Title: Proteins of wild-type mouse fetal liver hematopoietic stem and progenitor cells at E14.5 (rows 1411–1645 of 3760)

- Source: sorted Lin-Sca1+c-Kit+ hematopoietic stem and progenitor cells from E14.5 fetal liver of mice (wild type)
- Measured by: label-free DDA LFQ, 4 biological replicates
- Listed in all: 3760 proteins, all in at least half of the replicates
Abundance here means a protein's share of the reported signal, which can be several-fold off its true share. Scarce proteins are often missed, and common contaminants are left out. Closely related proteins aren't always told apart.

- Chymotrypsinogen B (Ctrb1); 6.6 ppm, detected in 3 of 4
- Large ribosomal subunit protein uL23m (Mrpl23); 6.6 ppm
- Twinfilin-2 (Twf2); 6.6 ppm
- EH domain-containing protein 1 (Ehd1); 6.6 ppm
- Thioredoxin-related transmembrane protein 2 (Tmx2); 6.6 ppm
- Serine/threonine-protein phosphatase 4 regulatory subunit 1 (Ppp4r1); 6.6 ppm, detected in 2 of 4
- Signal peptidase complex catalytic subunit SEC11A (Sec11a); 6.6 ppm
- Cytoskeleton-associated protein 5 (Ckap5); 6.5 ppm
- DnaJ homolog subfamily C member 7 (Dnajc7); 6.5 ppm
- MICOS complex subunit MIC13 (Micos13); 6.5 ppm
- Zinc finger CCCH domain-containing protein 15 (Zc3h15); 6.5 ppm
- 3'(2'),5'-bisphosphate nucleotidase 1 (Bpnt1); 6.5 ppm
- Laminin subunit alpha-5 (Lama5); 6.5 ppm
- Tyrosine--tRNA ligase, mitochondrial (Yars2); 6.5 ppm, detected in 3 of 4
- Eukaryotic translation initiation factor 3 subunit I (Eif3i); 6.5 ppm
- Paladin (Pald1); 6.5 ppm, detected in 3 of 4
- Activity-dependent neuroprotector homeobox protein 2 (Adnp2); 6.4 ppm, detected in 3 of 4
- Macrophage mannose receptor 1 (Mrc1); 6.4 ppm
- UBX domain-containing protein 6 (Ubxn6); 6.4 ppm, detected in 3 of 4
- Proteasome subunit beta type-6 (Psmb6); 6.4 ppm
- Ceramide synthase 2 (Cers2); 6.4 ppm
- Small glutamine-rich tetratricopeptide repeat-containing protein alpha (Sgta); 6.4 ppm
- BLOC-2 complex member HPS5 (Hps5); 6.4 ppm, detected in 2 of 4
- Phosphomannomutase 2 (Pmm2); 6.4 ppm
- Alpha-adducin (Add1); 6.3 ppm
- Ribosome biogenesis protein WDR12 (Wdr12); 6.3 ppm
- Holocytochrome c-type synthase (Hccs); 6.3 ppm
- Inositol polyphosphate-4-phosphatase type I A (Inpp4a); 6.3 ppm, detected in 3 of 4
- Beta-hexosaminidase subunit beta (Hexb); 6.3 ppm
- CCAAT/enhancer-binding protein zeta (Cebpz); 6.3 ppm
- Tyrosine-protein kinase SYK (Syk); 6.3 ppm
- Corrinoid adenosyltransferase MMAB (Mmab); 6.3 ppm
- Ubiquitin thioesterase OTUB1 (Otub1); 6.2 ppm
- Transcriptional repressor protein YY1 (Yy1); 6.2 ppm
- E3 ubiquitin-protein ligase NEDD4-like (Nedd4l); 6.2 ppm, detected in 3 of 4
- Peptidyl-tRNA hydrolase 2, mitochondrial (Ptrh2); 6.2 ppm
- Dystroglycan 1 (Dag1); 6.2 ppm, detected in 2 of 4
- Uncharacterized aarF domain-containing protein kinase 5 (Adck5); 6.2 ppm
- eEF1A lysine and N-terminal methyltransferase (Mettl13); 6.2 ppm, detected in 3 of 4
- Inositol polyphosphate 1-phosphatase (Inpp1); 6.2 ppm
- Electron transfer flavoprotein beta subunit lysine methyltransferase (Etfbkmt); 6.1 ppm
- E3 ubiquitin-protein ligase RNF213 (Rnf213); 6.1 ppm
- UV excision repair protein RAD23 homolog B (Rad23b); 6.1 ppm
- FAST kinase domain-containing protein 4 (Tbrg4); 6.1 ppm
- Nuclear pore membrane glycoprotein 210 (Nup210); 6.1 ppm
- General transcription factor IIF subunit 1 (Gtf2f1); 6.1 ppm
- DnaJ homolog subfamily A member 3, mitochondrial (Dnaja3); 6.1 ppm
- RNA-binding protein 43 (Rbm43); 6.1 ppm, detected in 3 of 4
- Unconventional myosin-If (Myo1f); 6.1 ppm
- Nuclear pore complex protein Nup85 (Nup85); 6.1 ppm
- Thioredoxin domain-containing protein 12 (Txndc12); 6.1 ppm
- Protein BANP (Banp); 6 ppm, detected in 3 of 4
- DNA-directed RNA polymerase III subunit RPC3 (Polr3c); 6 ppm
- Myosin-3 (Myh3); 6 ppm
- Clustered mitochondria protein homolog (Cluh); 6 ppm
- Small ribosomal subunit protein uS9m (Mrps9); 6 ppm
- Histone deacetylase 2 (Hdac2); 6 ppm
- Threonine--tRNA ligase, mitochondrial (Tars2); 6 ppm
- GDP-mannose 4,6 dehydratase (Gmds); 6 ppm
- BolA-like protein 2 (Bola2); 6 ppm, detected in 3 of 4
- Small COPII coat GTPase SAR1A (Sar1a); 6 ppm, detected in 3 of 4
- Vacuolar protein sorting-associated protein 4B (Vps4b); 6 ppm
- ER membrane protein complex subunit 8 (Emc8); 6 ppm
- Afadin (Afdn); 6 ppm
- Heterogeneous nuclear ribonucleoprotein U-like protein 1 (Hnrnpul1); 6 ppm
- N-alpha-acetyltransferase 15, NatA auxiliary subunit (Naa15); 6 ppm
- Prostaglandin G/H synthase 1 (Ptgs1); 5.9 ppm
- Acetyl-coenzyme A synthetase 2-like, mitochondrial (Acss1); 5.9 ppm, detected in 3 of 4
- Platelet-derived growth factor receptor beta (Pdgfrb); 5.9 ppm
- Pachytene checkpoint protein 2 homolog (Trip13); 5.9 ppm
- Nipped-B-like protein (Nipbl); 5.9 ppm
- Signal peptide peptidase (Hm13); 5.9 ppm
- Apolipoprotein B-100 (Apob); 5.9 ppm
- Plexin-B2 (Plxnb2); 5.9 ppm, detected in 2 of 4
- Small nuclear ribonucleoprotein G (Snrpg); 5.9 ppm
- Ubiquitin carboxyl-terminal hydrolase 7 (Usp7); 5.9 ppm
- FYVE, RhoGEF and PH domain-containing protein 2 (Fgd2); 5.9 ppm, detected in 2 of 4
- Lysine-specific demethylase 3B (Kdm3b); 5.9 ppm
- DNA topoisomerase 2-binding protein 1 (Topbp1); 5.9 ppm, detected in 2 of 4
- MRG/MORF4L-binding protein (Mrgbp); 5.9 ppm, detected in 3 of 4
- Probable arginine--tRNA ligase, mitochondrial (Rars2); 5.9 ppm
- YTH domain-containing family protein 1 (Ythdf1); 5.8 ppm
- Transmembrane 9 superfamily member 3 (Tm9sf3); 5.8 ppm, detected in 2 of 4
- WD repeat-containing protein 37 (Wdr37); 5.8 ppm, detected in 3 of 4
- RAB6A-GEF complex partner protein 2 (Rgp1); 5.8 ppm
- ADP-sugar pyrophosphatase (Nudt5); 5.8 ppm
- Thymidylate synthase (Tyms); 5.8 ppm
- U3 small nucleolar RNA-associated protein 4 homolog (Utp4); 5.8 ppm
- Centrosome-associated protein CEP250 (Cep250); 5.8 ppm
- DNA-directed RNA polymerase II subunit RPB3 (Polr2c); 5.8 ppm
- Methionine aminopeptidase 1 (Metap1); 5.8 ppm
- ATP-dependent (S)-NAD(P)H-hydrate dehydratase (Naxd); 5.8 ppm
- Telomeric repeat-binding factor 2-interacting protein 1 (Terf2ip); 5.8 ppm
- mRNA export factor (Rae1); 5.7 ppm
- Serine hydrolase BPHL (Bphl); 5.7 ppm
- KRR1 small subunit processome component homolog (Krr1); 5.7 ppm
- Ectonucleotide pyrophosphatase/phosphodiesterase family member 3 (Enpp3); 5.7 ppm, detected in 2 of 4
- Mediator of RNA polymerase II transcription subunit 14 (Med14); 5.7 ppm, detected in 3 of 4
- Large ribosomal subunit protein eL43 (Rpl37a); 5.7 ppm
- SUN domain-containing protein 2 (Sun2); 5.7 ppm
- Ribosome production factor 2 homolog (Rpf2); 5.7 ppm
- Mitochondrial carrier homolog 2 (Mtch2); 5.7 ppm
- Legumain (Lgmn); 5.7 ppm, detected in 2 of 4
- Translation initiation factor eIF2B subunit alpha (Eif2b1); 5.7 ppm
- Toll-like receptor 9 (Tlr9); 5.7 ppm
- Glycogen [starch] synthase, muscle (Gys1); 5.7 ppm
- Centrosomal protein of 70 kDa (Cep70); 5.7 ppm
- Proteasome subunit beta type-8 (Psmb8); 5.7 ppm
- F-BAR domain only protein 2 (Fcho2); 5.6 ppm
- Vesicle-associated membrane protein-associated protein B (Vapb); 5.6 ppm
- Polypyrimidine tract-binding protein 3 (Ptbp3); 5.6 ppm
- Spatacsin (Spg11); 5.6 ppm, detected in 2 of 4
- Neuroguidin (Ngdn); 5.6 ppm
- Transcriptional regulator ATRX (Atrx); 5.6 ppm
- COMM domain-containing protein 8 (Commd8); 5.6 ppm, detected in 3 of 4
- Tapasin (Tapbp); 5.6 ppm
- Guanylate-binding protein 2 (Gbp2); 5.6 ppm
- 1-phosphatidylinositol 4,5-bisphosphate phosphodiesterase gamma-2 (Plcg2); 5.6 ppm
- Lymphocyte-specific helicase (Hells); 5.6 ppm
- Leucine-rich repeat and WD repeat-containing protein 1 (LRWD1); 5.6 ppm
- Stabilin-2 (Stab2); 5.6 ppm
- Metastasis-associated protein MTA2 (Mta2); 5.5 ppm
- tRNA N(3)-cytidine methyltransferase METTL2 (Mettl2); 5.5 ppm
- Tumor necrosis factor receptor superfamily member 21 (Tnfrsf21); 5.5 ppm
- 4'-phosphopantetheine phosphatase (Pank4); 5.5 ppm, detected in 3 of 4
- Very-long-chain (3R)-3-hydroxyacyl-CoA dehydratase 3 (Hacd3); 5.5 ppm
- Replication factor C subunit 4 (Rfc4); 5.5 ppm
- Succinyl-CoA:3-ketoacid coenzyme A transferase 1, mitochondrial (Oxct1); 5.5 ppm
- Negative elongation factor A (Nelfa); 5.5 ppm, detected in 3 of 4
- Rho guanine nucleotide exchange factor 15 (Arhgef15); 5.5 ppm, detected in 3 of 4
- C-terminal-binding protein 2 (Ctbp2); 5.5 ppm
- AP-1 complex subunit mu-1 (Ap1m1); 5.5 ppm
- Deoxynucleotidyltransferase terminal-interacting protein 2 (Dnttip2); 5.5 ppm
- Phenylalanine--tRNA ligase beta subunit (Farsb); 5.5 ppm
- Sarcolemmal membrane-associated protein (Slmap); 5.5 ppm, detected in 2 of 4
- Myeloblastin (Prtn3); 5.5 ppm
- Stalled ribosome sensor GCN1 (Gcn1); 5.5 ppm
- Perilipin-3 (Plin3); 5.5 ppm
- Prefoldin subunit 3 (Vbp1); 5.5 ppm
- Mitochondrial import inner membrane translocase subunit Tim8 A (Timm8a1/Timm8a2); 5.5 ppm
- Apoptotic protease-activating factor 1 (Apaf1); 5.5 ppm
- Ataxin-2-like protein (Atxn2l); 5.5 ppm
- Exosome RNA helicase MTR4 (Mtrex); 5.5 ppm
- Phospholipase A-2-activating protein (Plaa); 5.4 ppm
- ATP synthase subunit s, mitochondrial (Dmac2l); 5.4 ppm
- Protein ELYS (Ahctf1); 5.4 ppm
- Proteasome assembly chaperone 1 (Psmg1); 5.4 ppm
- Carnitine O-palmitoyltransferase 1, liver isoform (Cpt1a); 5.4 ppm, detected in 2 of 4
- Transcription initiation factor TFIID subunit 6 (Taf6); 5.4 ppm, detected in 3 of 4
- Protein phosphatase methylesterase 1 (Ppme1); 5.4 ppm, detected in 2 of 4
- Exopolyphosphatase PRUNE1 (Prune1); 5.4 ppm
- U6 snRNA-associated Sm-like protein LSm7 (Lsm7); 5.4 ppm, detected in 3 of 4
- Brefeldin A-inhibited guanine nucleotide-exchange protein 2 (Arfgef2); 5.4 ppm
- Mitochondrial proton/calcium exchanger protein (Letm1); 5.4 ppm
- Cytosolic acyl coenzyme A thioester hydrolase (Acot7); 5.4 ppm
- Disco-interacting protein 2 homolog B (Dip2b); 5.4 ppm, detected in 3 of 4
- HIRA-interacting protein 3 (Hirip3); 5.4 ppm
- Gamma-adducin (Add3); 5.4 ppm
- Rapamycin-insensitive companion of mTOR (Rictor); 5.3 ppm
- Protein O-mannosyl-transferase TMTC3 (Tmtc3); 5.3 ppm
- Zinc transporter ZIP11 (Slc39a11); 5.3 ppm
- Disabled homolog 2 (Dab2); 5.3 ppm
- Uricase (Uox); 5.3 ppm
- Torsin-1A-interacting protein 2 (Tor1aip2); 5.3 ppm
- Translation initiation factor IF-3, mitochondrial (Mtif3); 5.3 ppm, detected in 2 of 4
- Vasodilator-stimulated phosphoprotein (Vasp); 5.3 ppm
- Sarcoplasmic/endoplasmic reticulum calcium ATPase 3 (Atp2a3); 5.3 ppm
- Catenin beta-1 (Ctnnb1); 5.3 ppm, detected in 3 of 4
- Inositol monophosphatase 1 (Impa1); 5.2 ppm
- Phosphatidylinositol transfer protein alpha isoform (Pitpna); 5.2 ppm
- N(G),N(G)-dimethylarginine dimethylaminohydrolase 1 (Ddah1); 5.2 ppm
- Cytochrome P450 3A13 (Cyp3a13); 5.2 ppm, detected in 3 of 4
- Acyl-coenzyme A thioesterase 9, mitochondrial (Acot9/Acot10); 5.2 ppm, detected in 3 of 4
- HEAT repeat-containing protein 3 (Heatr3); 5.2 ppm, detected in 3 of 4
- Mesencephalic astrocyte-derived neurotrophic factor (Manf); 5.2 ppm
- Coagulation factor XIII B chain (F13b); 5.2 ppm
- H/ACA ribonucleoprotein complex subunit 1 (Gar1); 5.1 ppm
- Catenin alpha-1 (Ctnna1); 5.1 ppm
- E3 ubiquitin-protein ligase makorin-2 (Mkrn2); 5.1 ppm
- Integrator complex subunit 5 (Ints5); 5.1 ppm
- Septin-8 (Septin8); 5.1 ppm, detected in 3 of 4
- Integrator complex subunit 3 (Ints3); 5.1 ppm
- Serine/threonine-protein phosphatase 4 regulatory subunit 4 (Ppp4r4); 5.1 ppm
- Nuclear factor NF-kappa-B p105 subunit (Nfkb1); 5.1 ppm, detected in 3 of 4
- DBIRD complex subunit ZNF326 (Znf326); 5.1 ppm
- Complex I assembly factor ACAD9, mitochondrial (Acad9); 5.1 ppm
- Endoglin (Eng); 5.1 ppm
- N-fatty-acyl-amino acid synthase/hydrolase PM20D1 (Pm20d1); 5.1 ppm, detected in 3 of 4
- Esterase OVCA2 (Ovca2); 5 ppm
- Cyclin-G-associated kinase (Gak); 5 ppm
- Protein kinase C epsilon type (Prkce); 5 ppm, detected in 2 of 4
- GTP:AMP phosphotransferase AK3, mitochondrial (Ak3); 5 ppm
- DCN1-like protein 1 (Dcun1d1); 5 ppm
- Pre-rRNA-processing protein TSR1 homolog (Tsr1); 5 ppm
- Argininosuccinate synthase (Ass1); 5 ppm
- THUMP domain-containing protein 1 (Thumpd1); 5 ppm
- Annexin A7 (Anxa7); 5 ppm
- Calcium/calmodulin-dependent protein kinase type II subunit gamma (Camk2g); 5 ppm
- Peroxisomal biogenesis factor 19 (Pex19); 5 ppm
- Exosome complex component RRP41 (Exosc4); 5 ppm
- Lipoamide acyltransferase component of branched-chain alpha-keto acid dehydrogenase complex, mitochondrial (Dbt); 5 ppm
- Syntaxin-18 (Stx18); 4.9 ppm, detected in 2 of 4
- Probable ATP-dependent RNA helicase DDX52 (Ddx52); 4.9 ppm
- Gamma-parvin (Parvg); 4.9 ppm, detected in 3 of 4
- Peptidyl-prolyl cis-trans isomerase F, mitochondrial (Ppif); 4.9 ppm
- Rap guanine nucleotide exchange factor 4 (Rapgef4); 4.9 ppm, detected in 3 of 4
- Transducin beta-like protein 3 (Tbl3); 4.9 ppm
- Endoplasmic reticulum resident protein 44 (Erp44); 4.9 ppm
- Elongator complex protein 4 (Elp4); 4.9 ppm, detected in 3 of 4
- Plexin-D1 (Plxnd1); 4.9 ppm
- Glutathione S-transferase 3, mitochondrial (Mgst3); 4.8 ppm, detected in 2 of 4
- SWI/SNF-related matrix-associated actin-dependent regulator of chromatin subfamily A containing DEAD/H box 1 (Smarcad1); 4.8 ppm
- Zinc finger protein 618 (Znf618); 4.8 ppm, detected in 3 of 4
- Double-strand-break repair protein rad21 homolog (Rad21); 4.8 ppm
- Nicotinate-nucleotide pyrophosphorylase [carboxylating] (Qprt); 4.8 ppm, detected in 3 of 4
- Plasmalemma vesicle-associated protein (Plvap); 4.8 ppm, detected in 2 of 4
- ATP-dependent RNA helicase DDX42 (Ddx42); 4.8 ppm
- Ubiquitin carboxyl-terminal hydrolase 19 (Usp19); 4.8 ppm, detected in 2 of 4
- [F-actin]-monooxygenase MICAL1 (Mical1); 4.8 ppm
- AP-3 complex subunit delta-1 (Ap3d1); 4.8 ppm
- Ras-related protein Rab-21 (Rab21); 4.8 ppm
- Tyrosine-protein kinase Lyn (Lyn); 4.8 ppm
- 5'-3' exonuclease PLD3 (Pld3); 4.8 ppm, detected in 3 of 4
- NFU1 iron-sulfur cluster scaffold homolog, mitochondrial (Nfu1); 4.8 ppm
- Calponin-3 (Cnn3); 4.8 ppm
- Cell division cycle 5-like protein (Cdc5l); 4.7 ppm
- E3 ubiquitin-protein ligase TRIM23 (Trim23); 4.7 ppm
- 2-Hydroxyacid oxidase 2 (Hao2); 4.7 ppm
- tRNA (guanine(37)-N(1))-methyltransferase (Trmt5); 4.7 ppm
- Claudin domain-containing protein 1 (Cldnd1); 4.7 ppm, detected in 3 of 4
- Bcl-2-like protein 13 (Bcl2l13); 4.7 ppm
- Spindlin-1 (Spin1); 4.7 ppm, detected in 3 of 4
- NADH dehydrogenase [ubiquinone] iron-sulfur protein 5 (Ndufs5); 4.7 ppm
- Aminoacylase-1 (Acy1); 4.7 ppm
- E3 ubiquitin-protein ligase TRIM65 (Trim65); 4.7 ppm, detected in 3 of 4